## Gossypium hirsutum Glutelin type-B 5 (LOC107912923) [A0A1U8K740]

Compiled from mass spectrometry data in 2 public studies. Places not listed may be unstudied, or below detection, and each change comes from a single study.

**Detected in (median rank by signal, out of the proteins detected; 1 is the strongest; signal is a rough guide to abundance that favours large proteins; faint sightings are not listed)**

  pollen: no. 97 of 810 (1 study)
  mature pollen: no. 240 of 4400 (1 study)
  pollen, binucleate microspore stage: no. 320 of 4500 (1 study)
  pollen, uninucleate microspore stage: no. 2200 of 4400 (1 study)
  pollen, tetrad stage: no. 2500 of 4400 (1 study)